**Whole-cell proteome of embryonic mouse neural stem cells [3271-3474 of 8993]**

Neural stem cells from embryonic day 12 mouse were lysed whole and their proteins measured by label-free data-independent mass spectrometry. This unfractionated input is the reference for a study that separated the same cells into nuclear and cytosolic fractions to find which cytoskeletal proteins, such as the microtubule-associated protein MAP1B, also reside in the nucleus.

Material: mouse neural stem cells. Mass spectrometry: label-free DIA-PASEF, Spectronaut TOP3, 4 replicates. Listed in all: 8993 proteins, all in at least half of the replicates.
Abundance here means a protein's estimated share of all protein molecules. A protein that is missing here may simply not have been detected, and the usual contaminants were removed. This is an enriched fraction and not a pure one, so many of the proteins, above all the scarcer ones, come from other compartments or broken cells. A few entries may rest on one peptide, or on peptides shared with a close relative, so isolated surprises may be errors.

LIM and calponin homology domains-containing protein 1 (Limch1) [Q3UH68]: 48 ppm, usual location: cytoplasm and cytoskeleton; Protein YIPF4 (Yipf4) [Q8C407]: 48 ppm, usual location: Golgi; Selenocysteine insertion sequence-binding protein 2-like (Secisbp2l) [Q6A098]: 48 ppm; Protein archease (Zbtb8os) [Q505B7]: 48 ppm; Protein PRRC2B (Prrc2b) [Q7TPM1]: 48 ppm; Multiple myeloma tumor-associated protein 2 homolog (Mmtag2) [Q99LX5]: 48 ppm; Transmembrane protein 230 (Tmem230) [Q8CIB6]: 48 ppm, usual location: membrane and cytoplasmic vesicle; Protein max (Max) [P28574]: 48 ppm, usual location: nucleus and cell projection; B-cell CLL/lymphoma 9 protein (Bcl9) [Q9D219]: 48 ppm, usual location: nucleus; REST corepressor 1 (Rcor1) [Q8CFE3]: 48 ppm, usual location: nucleus; Ribonuclease P protein subunit p29 (Pop4) [Q9CR08]: 48 ppm, usual location: nucleus and nucleolus.
NADH-ubiquinone oxidoreductase chain 2 (mt-Nd2) [P03893]: 48 ppm, usual location: mitochondrion; RNA-binding protein PNO1 (Pno1) [Q9CPS7]: 48 ppm, usual location: nucleus and nucleolus; Acyl-CoA-binding domain-containing protein 6 (Acbd6) [Q9D061]: 48 ppm, usual location: cytoplasm and nucleus; Transcription termination factor 2 (Ttf2) [Q5NC05]: 47 ppm, usual location: cytoplasm and nucleus; SAGA-associated factor 29 (Sgf29) [Q9DA08]: 47 ppm, usual location: nucleus; U6 snRNA-associated Sm-like protein LSm1 (Lsm1) [Q8VC85]: 47 ppm, usual location: cytoplasm and p-body; Diablo IAP-binding mitochondrial protein (Diablo) [Q9JIQ3]: 47 ppm, usual location: mitochondrion and cytoplasm; Protein FAM193A (Fam193a) [Q8CGI1]: 47 ppm; F-box only protein 10 (Fbxo10) [Q7TQF2]: 47 ppm, usual location: cytoplasm; Multiple PDZ domain protein (Mpdz) [Q8VBX6]: 47 ppm, usual location: cell membrane and apical cell membrane; Inorganic pyrophosphatase 2, mitochondrial (Ppa2) [Q91VM9]: 47 ppm, usual location: mitochondrion.
1-phosphatidylinositol 4,5-bisphosphate phosphodiesterase beta-3 (Plcb3) [P51432]: 47 ppm, usual location: cytoplasm and membrane; Heat shock 70 kDa protein 4L (Hspa4l) [P48722]: 47 ppm, usual location: cytoplasm and nucleus; HEAT repeat-containing protein 5B (Heatr5b) [Q8C547]: 47 ppm, usual location: cytoplasm and perinuclear region; Choline/ethanolaminephosphotransferase 1 (Cept1) [Q8BGS7]: 47 ppm, usual location: endoplasmic reticulum and nucleus; Nuclear distribution protein nudE homolog 1 (Nde1) [Q9CZA6]: 47 ppm, usual location: cytoplasm and cytoskeleton; Integrator complex assembly factor BRAT1 (Brat1) [Q8C3R1]: 47 ppm, usual location: nucleus and cytoplasm; FERM, ARHGEF and pleckstrin domain-containing protein 1 (Farp1) [F8VPU2]: 47 ppm, usual location: cell membrane and synapse; Splicing factor C9orf78 homolog (Q3TQI7): 47 ppm, usual location: nucleus and chromosome; Ran-binding protein 10 (Ranbp10) [Q6VN19]: 47 ppm, usual location: cytoplasm and nucleus; Large ribosomal subunit protein bL21m (Mrpl21) [Q9D1N9]: 47 ppm, usual location: mitochondrion; Kelch domain-containing protein 2 (Klhdc2) [Q4G5Y1]: 47 ppm, usual location: nucleus.
Putative pre-mRNA-splicing factor ATP-dependent RNA helicase DHX32 (Dhx32) [Q8BZS9]: 47 ppm, usual location: nucleus and mitochondrion; Rho-related GTP-binding protein RhoB (Rhob) [P62746]: 47 ppm, usual location: late endosome membrane and cell membrane; AMMECR1-like protein (Ammecr1l) [Q8JZZ6]: 47 ppm; Ubiquitin thioesterase OTUB2 (Otub2) [Q9CQX0]: 47 ppm; WD repeat-containing protein 47 (Wdr47) [Q8CGF6]: 47 ppm, usual location: cytoplasm and cytoskeleton; Probable tRNA(His) guanylyltransferase (Thg1l) [Q9CY52]: 47 ppm, usual location: cytoplasm and mitochondrion; Na(+)/H(+) exchange regulatory cofactor NHE-RF1 (Nherf1) [P70441]: 47 ppm, usual location: cytoplasm and apical cell membrane; Myb-related protein A (Mybl1) [P51960]: 47 ppm, usual location: nucleus; Splicing regulatory glutamine/lysine-rich protein 1 (Srek1) [Q8BZX4]: 47 ppm, usual location: nucleus; LYR motif-containing protein 4 (Lyrm4) [Q8K215]: 47 ppm, usual location: mitochondrion and nucleus; Tetraspanin-3 (Tspan3) [Q9QY33]: 47 ppm, usual location: membrane.
2-oxoisovalerate dehydrogenase subunit alpha, mitochondrial (Bckdha) [P50136]: 47 ppm, usual location: mitochondrion; B-cell receptor-associated protein 29 (Bcap29) [Q61334]: 47 ppm, usual location: endoplasmic reticulum; Ubiquitin-ribosomal protein eL40 fusion protein (Uba52) [P62984]: 47 ppm, usual location: cytoplasm and nucleus; Maspardin (Spg21) [Q9CQC8]: 47 ppm, usual location: cytoplasm; Ubiquinol-cytochrome c reductase complex assembly factor 1 (Uqcc1) [Q9CWU6]: 47 ppm, usual location: mitochondrion and cytoplasmic vesicle; Cyclin-K (Ccnk) [O88874]: 47 ppm, usual location: nucleus; Ferritin heavy chain (Fth1) [P09528]: 47 ppm, usual location: cytoplasm and cytoplasmic vesicle; RAD51-associated protein 1 (Rad51ap1) [Q8C551]: 47 ppm, usual location: chromosome and nucleus; Histone deacetylase 3 (Hdac3) [O88895]: 47 ppm, usual location: nucleus and chromosome; E1A-binding protein p400 (Ep400) [Q8CHI8]: 47 ppm, usual location: nucleus; Rho GTPase-activating protein 21 (Arhgap21) [Q6DFV3]: 47 ppm, usual location: Golgi and cell junction.
N(6)-adenosine-methyltransferase non-catalytic subunit METTL14 (Mettl14) [Q3UIK4]: 47 ppm, usual location: nucleus; DDB1- and CUL4-associated factor 1 (Dcaf1) [Q80TR8]: 47 ppm, usual location: cytoplasm and nucleus; Zinc transporter ZIP10 (Slc39a10) [Q6P5F6]: 47 ppm, usual location: cell membrane and apical cell membrane; Phosphatidylinositol-3,5-bisphosphate 3-phosphatase MTMR2 (Mtmr2) [Q9Z2D1]: 47 ppm, usual location: cytoplasm and early endosome membrane; Histone acetyltransferase KAT8 (Kat8) [Q9D1P2]: 47 ppm, usual location: nucleus and chromosome; Cytochrome c oxidase assembly protein COX20, mitochondrial (Cox20) [Q9D7J4]: 47 ppm, usual location: mitochondrion; G-protein coupled receptor-associated sorting protein 1 (Gprasp1) [Q5U4C1]: 47 ppm, usual location: cytoplasm; Nibrin (Nbn) [Q9R207]: 47 ppm, usual location: nucleus and chromosome; Probable RNA polymerase II nuclear localization protein SLC7A6OS (Slc7a6os) [Q7TPE5]: 47 ppm, usual location: cytoplasm and nucleus; tRNA N(3)-cytidine methyltransferase METTL6 (Mettl6) [Q8BVH9]: 47 ppm, usual location: cytoplasm and nucleus; Glucosamine-6-phosphate deaminase 1 (Gnpda1) [O88958]: 47 ppm, usual location: cytoplasm.
Spermatogenesis-defective protein 39 homolog (Vipas39) [Q8BGQ1]: 47 ppm, usual location: cytoplasm and cytoplasmic vesicle; Necdin (Ndn) [P25233]: 47 ppm, usual location: cytoplasm and nucleus; Nucleolar GTP-binding protein 2 (Gnl2) [Q99LH1]: 47 ppm, usual location: nucleus and nucleolus; Eukaryotic translation initiation factor 1b (Eif1b) [Q9CXU9]: 47 ppm; Coiled-coil domain-containing protein 174 (Ccdc174) [Q3U155]: 47 ppm, usual location: nucleus; Protein Hook homolog 1 (Hook1) [Q8BIL5]: 47 ppm, usual location: cytoplasm and cytoskeleton; Spastin (Spast) [Q9QYY8]: 46 ppm, usual location: membrane and endoplasmic reticulum; Actin-related protein 2/3 complex subunit 1B (Arpc1b) [Q9WV32]: 46 ppm, usual location: cytoplasm and cytoskeleton; Twinfilin-2 (Twf2) [Q9Z0P5]: 46 ppm, usual location: cytoplasm and cytoskeleton; Nuclear envelope pore membrane protein POM 121 (Pom121) [Q8K3Z9]: 46 ppm, usual location: nucleus and nuclear pore complex; TLE family member 5 (Tle5) [P63002]: 46 ppm, usual location: nucleus.
Pleckstrin homology-like domain family B member 1 (Phldb1) [Q6PDH0]: 46 ppm; Pyridoxal kinase (Pdxk) [Q8K183]: 46 ppm, usual location: cytoplasm and cytosol; Vacuolar fusion protein CCZ1 homolog (Ccz1) [Q8C1Y8]: 46 ppm, usual location: lysosome; Myotubularin-related protein 9 (Mtmr9) [Q9Z2D0]: 46 ppm, usual location: cytoplasm and cell projection; 3-hydroxyisobutyrate dehydrogenase, mitochondrial (Hibadh) [Q99L13]: 46 ppm, usual location: mitochondrion; Cathepsin B (Ctsb) [P10605]: 46 ppm, usual location: lysosome and melanosome; Dihydroorotate dehydrogenase (quinone), mitochondrial (Dhodh) [O35435]: 46 ppm, usual location: mitochondrion; S-phase kinase-associated protein 2 (Skp2) [Q9Z0Z3]: 46 ppm, usual location: cytoplasm and nucleus; Glutamine synthetase (Glul) [P15105]: 46 ppm, usual location: cytoplasm and cytosol; Molybdopterin synthase catalytic subunit (Mocs2) [Q9Z223]: 46 ppm, usual location: cytoplasm and cytosol; E3 ubiquitin-protein ligase CBL-B (Cblb) [Q3TTA7]: 46 ppm, usual location: cytoplasm.
Legumain (Lgmn) [O89017]: 46 ppm, usual location: lysosome; Alanine--tRNA ligase, mitochondrial (Aars2) [Q14CH7]: 46 ppm, usual location: mitochondrion; Large ribosomal subunit protein uL3m (Mrpl3) [Q99N95]: 46 ppm, usual location: mitochondrion; Noelin (Olfm1) [O88998]: 46 ppm, usual location: secreted and synapse; Large ribosomal subunit protein uL22m (Mrpl22) [Q8BU88]: 46 ppm, usual location: mitochondrion; BCL11 transcription factor A (Bcl11a) [Q9QYE3]: 46 ppm, usual location: cytoplasm and nucleus; Coiled-coil domain-containing protein 85C (Ccdc85c) [E9Q6B2]: 46 ppm, usual location: cell junction and tight junction; Unconventional myosin-XVIIIa (Myo18a) [Q9JMH9]: 46 ppm, usual location: Golgi and cytoplasm; PDZ domain-containing protein 11 (Pdzd11) [Q9CZG9]: 46 ppm, usual location: cytoplasm and cell junction; Tubulin alpha-4A chain (Tuba4a) [P68368]: 46 ppm, usual location: cytoplasm and cytoskeleton; Cytochrome c oxidase subunit 5B, mitochondrial (Cox5b) [P19536]: 46 ppm, usual location: mitochondrion.
Elongin-A (Eloa) [Q8CB77]: 46 ppm, usual location: nucleus; Phospholipid-transporting ATPase 11C (Atp11c) [Q9QZW0]: 46 ppm, usual location: cell membrane and endoplasmic reticulum; Aryl hydrocarbon receptor nuclear translocator 2 (Arnt2) [Q61324]: 46 ppm, usual location: nucleus; Replication termination factor 2 (Rtf2) [Q99K95]: 46 ppm, usual location: chromosome; Pre-mRNA-splicing factor CWC25 homolog (Cwc25) [Q9DBF7]: 46 ppm, usual location: nucleus; Transforming acidic coiled-coil-containing protein 1 (Tacc1) [Q6Y685]: 46 ppm, usual location: cytoplasm and nucleus; Glycolipid transfer protein (Gltp) [Q9JL62]: 46 ppm, usual location: cytoplasm; Glycine cleavage system H protein, mitochondrial (Gcsh) [Q91WK5]: 46 ppm, usual location: mitochondrion; Dual specificity calcium/calmodulin-dependent 3',5'-cyclic nucleotide phosphodiesterase 1B (Pde1b) [Q01065]: 46 ppm, usual location: cytoplasm and cytosol; Protein PIMREG (Pimreg) [Q8BFY7]: 46 ppm, usual location: nucleus and nucleolus; Kelch-like protein 22 (Klhl22) [Q99JN2]: 46 ppm, usual location: cytoplasm and cytosol.
Protein spinster homolog 1 (Spns1) [Q8R0G7]: 46 ppm, usual location: lysosome; Scaffold attachment factor B2 (Safb2) [Q80YR5]: 46 ppm, usual location: cytoplasm and nucleus; Paladin (Pald1) [P70261]: 46 ppm, usual location: cytoplasm and cytosol; Nuclear exosome regulator NRDE2 (Nrde2) [Q80XC6]: 46 ppm, usual location: nucleus and nucleolus; Prolyl endopeptidase-like (Prepl) [Q8C167]: 46 ppm, usual location: cytoplasm and cytosol; Arginine/serine-rich protein PNISR (Pnisr) [A2AJT4]: 46 ppm, usual location: nucleus; UPF0488 protein C8orf33 homolog (Q3U6N9): 46 ppm; F-box-like/WD repeat-containing protein TBL1XR1 (Tbl1xr1) [Q8BHJ5]: 46 ppm, usual location: nucleus; Small ribosomal subunit protein mS37 (Chchd1) [Q9CQA6]: 46 ppm, usual location: mitochondrion and nucleus; Hematopoietic progenitor cell antigen CD34 (Cd34) [Q64314]: 46 ppm, usual location: membrane; FAD-linked sulfhydryl oxidase ALR (Gfer) [P56213]: 46 ppm, usual location: mitochondrion.
Death domain-associated protein 6 (Daxx) [O35613]: 46 ppm, usual location: cytoplasm and nucleus; Upstream stimulatory factor 1 (Usf1) [Q61069]: 46 ppm, usual location: nucleus; Ubiquitin carboxyl-terminal hydrolase MINDY-1 (Mindy1) [Q76LS9]: 46 ppm; Bifunctional arginine demethylase and lysyl-hydroxylase JMJD6 (Jmjd6) [Q9ERI5]: 46 ppm, usual location: nucleus and nucleoplasm; Transcription factor Sp1 (Sp1) [O89090]: 46 ppm, usual location: nucleus and cytoplasm; Trimethylguanosine synthase (Tgs1) [Q923W1]: 46 ppm, usual location: cytoplasm and nucleus; CDKN2AIP N-terminal-like protein (Cdkn2aipnl) [Q9D211]: 45 ppm; Calcineurin B homologous protein 1 (Chp1) [P61022]: 45 ppm, usual location: nucleus and cytoplasm; Synaptogyrin-3 (Syngr3) [Q8R191]: 45 ppm, usual location: cytoplasmic vesicle and secretory vesicle; Ribonuclease H2 subunit C (Rnaseh2c) [Q9CQ18]: 45 ppm, usual location: nucleus; Large subunit GTPase 1 homolog (Lsg1) [Q3UM18]: 45 ppm, usual location: cytoplasm and endoplasmic reticulum.
Transmembrane protein 14C (Tmem14c) [Q9CQN6]: 45 ppm, usual location: mitochondrion; UPF0688 protein C1orf174 homolog (Q80WR5): 45 ppm, usual location: nucleus; Polycomb protein EED (Eed) [Q921E6]: 45 ppm, usual location: nucleus and chromosome; Protein VAC14 homolog (Vac14) [Q80WQ2]: 45 ppm, usual location: endosome membrane and microsome membrane; Mediator of RNA polymerase II transcription subunit 6 (Med6) [Q921D4]: 45 ppm, usual location: nucleus; Ras-related protein Rab-28 (Rab28) [Q99KL7]: 45 ppm, usual location: cell membrane and cytoplasm; DNA-directed RNA polymerase I subunit RPA34 (Polr1g) [Q76KJ5]: 45 ppm, usual location: nucleus and nucleolus; 1-acyl-sn-glycerol-3-phosphate acyltransferase alpha (Agpat1) [O35083]: 45 ppm, usual location: endoplasmic reticulum; Anaphase-promoting complex subunit 7 (Anapc7) [Q9WVM3]: 45 ppm, usual location: cytoplasm and cytoskeleton; Dual specificity protein kinase TTK (Ttk) [P35761]: 45 ppm; DnaJ homolog subfamily A member 3, mitochondrial (Dnaja3) [Q99M87]: 45 ppm, usual location: mitochondrion and cytoplasm.
Nucleolar complex protein 4 homolog (Noc4l) [Q8BHY2]: 45 ppm, usual location: nucleus and nucleolus; ADP-ribosylation factor-binding protein GGA3 (Gga3) [Q8BMI3]: 45 ppm, usual location: Golgi and endosome membrane; Plasminogen activator inhibitor 2, macrophage (Serpinb2) [P12388]: 45 ppm, usual location: cytoplasm and secreted; Carboxypeptidase E (Cpe) [Q00493]: 45 ppm, usual location: cytoplasmic vesicle and secretory vesicle; Lymphocyte antigen 6E (Ly6e) [Q64253]: 45 ppm, usual location: cell membrane; Mitochondrial import inner membrane translocase subunit TIM16 (Pam16) [Q9CQV1]: 45 ppm, usual location: mitochondrion; Nectin-1 (Nectin1) [Q9JKF6]: 45 ppm, usual location: cell membrane and cell junction; Neuroguidin (Ngdn) [Q9DB96]: 45 ppm, usual location: nucleus and nucleolus; PDZ and LIM domain protein 4 (Pdlim4) [P70271]: 45 ppm, usual location: cytoplasm and cytoskeleton; Glucose-fructose oxidoreductase domain-containing protein 2 (Gfod2) [Q9CYH5]: 45 ppm, usual location: secreted and extracellular space; HAUS augmin-like complex subunit 8 (Haus8) [Q99L00]: 45 ppm, usual location: cytoplasm and cytoskeleton.
Cytochrome P450 20A1 (Cyp20a1) [Q8BKE6]: 45 ppm, usual location: membrane; DNA repair endonuclease XPF (Ercc4) [Q9QZD4]: 45 ppm, usual location: nucleus and chromosome; E3 ubiquitin-protein ligase RNF181 (Rnf181) [Q9CY62]: 45 ppm; Kelch-like protein 20 (Klhl20) [Q8VCK5]: 45 ppm, usual location: cytoplasm and perinuclear region; EKC/KEOPS complex subunit Lage3 (Lage3) [Q9CR70]: 45 ppm, usual location: cytoplasm and nucleus; Zinc finger protein 521 (Znf521) [Q6KAS7]: 45 ppm, usual location: nucleus; MOB kinase activator 3B (Mob3b) [Q8VE04]: 45 ppm; Insulin-like growth factor-binding protein-like 1 (Igfbpl1) [Q80W15]: 45 ppm, usual location: secreted; E3 ubiquitin-protein ligase Hakai (Cbll1) [Q9JIY2]: 45 ppm, usual location: nucleus and nucleoplasm; Small ribosomal subunit protein mS29 (Dap3) [Q9ER88]: 45 ppm, usual location: mitochondrion; SIN3-HDAC complex-associated factor (Sinhcaf) [Q8C8M1]: 45 ppm, usual location: nucleus.
Mitotic-spindle organizing protein 2 (Mzt2) [Q9CQ25]: 45 ppm, usual location: cytoplasm and cytoskeleton; Large ribosomal subunit protein bL9m (Mrpl9) [Q99N94]: 45 ppm, usual location: mitochondrion; Epidermal growth factor receptor substrate 15 (Eps15) [P42567]: 45 ppm, usual location: cytoplasm and cell membrane; Disks large homolog 4 (Dlg4) [Q62108]: 45 ppm, usual location: cell membrane and postsynaptic density; Cadherin EGF LAG seven-pass G-type receptor 2 (Celsr2) [Q9R0M0]: 45 ppm, usual location: cell membrane; Protein disulfide isomerase Creld2 (Creld2) [Q9CYA0]: 45 ppm, usual location: endoplasmic reticulum; MMS19 nucleotide excision repair protein homolog (Mms19) [Q9D071]: 45 ppm, usual location: nucleus and cytoplasm; AMP deaminase 2 (Ampd2) [Q9DBT5]: 45 ppm; Catenin delta-2 (Ctnnd2) [O35927]: 45 ppm, usual location: nucleus and cell junction; GPN-loop GTPase 1 (Gpn1) [Q8VCE2]: 45 ppm, usual location: cytoplasm and nucleus; BLOC-1-related complex subunit 5 (Borcs5) [Q9D920]: 44 ppm, usual location: lysosome.
Zinc finger protein 687 (Znf687) [Q9D2D7]: 44 ppm, usual location: cytoplasm and nucleus; Nucleolar protein 16 (Nop16) [Q9CPT5]: 44 ppm, usual location: nucleus and nucleolus; Tubulin gamma-1 chain (Tubg1) [P83887]: 44 ppm, usual location: cytoplasm and cytoskeleton; Large ribosomal subunit protein mL64 (Gadd45gip1) [Q9CR59]: 44 ppm, usual location: mitochondrion and nucleus; Lipoamide acyltransferase component of branched-chain alpha-keto acid dehydrogenase complex, mitochondrial (Dbt) [P53395]: 44 ppm, usual location: mitochondrion; Phosphoenolpyruvate carboxykinase [GTP], mitochondrial (Pck2) [Q8BH04]: 44 ppm, usual location: mitochondrion; Cytokine receptor-like factor 3 (Crlf3) [Q9Z2L7]: 44 ppm, usual location: cytoplasm; Kinesin-like protein KIF20B (Kif20b) [Q80WE4]: 44 ppm, usual location: nucleus and cytoplasm; Protein O-glucosyltransferase 2 (Poglut2) [Q9JHP7]: 44 ppm, usual location: endoplasmic reticulum; Protein KTI12 homolog (Kti12) [Q9D1R2]: 44 ppm; Large ribosomal subunit protein bL34m (Mrpl34) [Q99N91]: 44 ppm, usual location: mitochondrion.
WD repeat-containing protein 46 (Wdr46) [Q9Z0H1]: 44 ppm, usual location: nucleus and nucleolus; Collagen alpha-1(XII) chain (Col12a1) [Q60847]: 44 ppm, usual location: secreted and extracellular space; Malonyl-CoA-acyl carrier protein transacylase, mitochondrial (Mcat) [Q8R3F5]: 44 ppm, usual location: mitochondrion; Galectin-related protein (Lgalsl) [Q8VED9]: 44 ppm; Tyrosine-protein kinase BAZ1B (Baz1b) [Q9Z277]: 44 ppm, usual location: nucleus; Epsin-2 (Epn2) [Q8CHU3]: 44 ppm, usual location: cytoplasm; Protein CUSTOS (Custos) [Q3UY34]: 44 ppm, usual location: nucleus; H/ACA ribonucleoprotein complex non-core subunit NAF1 (Naf1) [Q3UMQ8]: 44 ppm, usual location: cytoplasm and nucleus; BRO1 domain-containing protein BROX (Brox) [Q8K2Q7]: 44 ppm, usual location: nucleus; Inositol monophosphatase 2 (Impa2) [Q91UZ5]: 44 ppm, usual location: cytoplasm; Protein LTV1 homolog (Ltv1) [Q6NSQ7]: 44 ppm.
JmjC domain-containing protein 8 (Jmjd8) [Q3TA59]: 44 ppm, usual location: endoplasmic reticulum and cytoplasm; Sister chromatid cohesion protein DCC1 (DSCC1) [Q14AI0]: 44 ppm, usual location: nucleus; Choline-phosphate cytidylyltransferase B (Pcyt1b) [Q811Q9]: 44 ppm, usual location: endoplasmic reticulum and cytoplasm; Zinc finger CCHC domain-containing protein 2 (Zcchc2) [Q69ZB8]: 44 ppm; GPI alpha-1,4-mannosyltransferase I, stabilizing subunit (Pigx) [Q99LV7]: 44 ppm, usual location: endoplasmic reticulum; Transcriptional adapter 3 (Tada3) [Q8R0L9]: 44 ppm, usual location: nucleus.